== ZMO0115, Probable branched-chain-amino-acid aminotransferase, Zymomonas mobilis ==

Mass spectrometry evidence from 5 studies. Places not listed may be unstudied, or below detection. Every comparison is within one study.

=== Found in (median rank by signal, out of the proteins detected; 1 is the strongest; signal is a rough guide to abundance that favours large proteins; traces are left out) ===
• cultured cells; rank 880 of 1500 (5 studies, 660 to 960)

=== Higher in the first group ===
• sucrose-adapted growth vs glucose growth [cell pellets of Zymomonas mobilis ZM4 expressing Caulobacter crescentus glycosyl hydrolase GH3]: 1.6× (n=3)
• cellobiose-adapted growth vs glucose growth [extracellular fraction (culture supernatant) of Zymomonas mobilis ZM4 expressing Caulobacter crescentus glycosyl hydrolase GH3]: 1.6× (n=3)
• sucrose-adapted growth vs glucose growth [extracellular fraction (culture supernatant) of Zymomonas mobilis ZM4 expressing Caulobacter crescentus glycosyl hydrolase GH3]: 1.8× (n=3)
• minimal vs rich medium, anaerobic, growth phase [Zymomonas mobilis ZM4 cells grown in minimal medium with glucose vs Zymomonas mobilis ZM4 cells grown in rich medium with glucose]: 1.6× (n=3)
• minimal vs rich medium, anaerobic, stationary phase [Zymomonas mobilis ZM4 cells grown in minimal medium with glucose vs Zymomonas mobilis ZM4 cells grown in rich medium with glucose]: 1.5× (n=3)

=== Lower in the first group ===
• aerobic vs anaerobic growth, rich medium, stationary phase [Zymomonas mobilis ZM4 cells grown in rich medium with glucose]: 1.5× (n=3)